Guanine monophosphate synthase (GMPS) in Chlorocebus sabaeus

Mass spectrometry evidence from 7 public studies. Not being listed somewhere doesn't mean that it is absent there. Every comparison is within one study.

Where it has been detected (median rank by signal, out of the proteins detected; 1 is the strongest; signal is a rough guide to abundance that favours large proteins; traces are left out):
COS-7 cells — no. 440 of 7900 (1 study)
Vero E6 cells (Chlorocebus sabaeus with Severe acute respiratory syndrome coronavirus 2) — no. 490 of 2900 (6 studies, 400 to 1200)
Vero E6 cells — no. 1500 of 5100 (2 studies, 570 to 2400)